Sus scrofa VEZT (Vezatin)

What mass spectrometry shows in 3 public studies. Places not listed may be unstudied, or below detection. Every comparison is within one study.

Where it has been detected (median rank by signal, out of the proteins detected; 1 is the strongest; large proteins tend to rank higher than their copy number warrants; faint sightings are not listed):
• pancreatic ductal organoids  #3700 of 8300 (1 study)
• granulosa cells  #2800 of 4300 (1 study)
• anterior pituitary cells  #3900 of 6400 (1 study)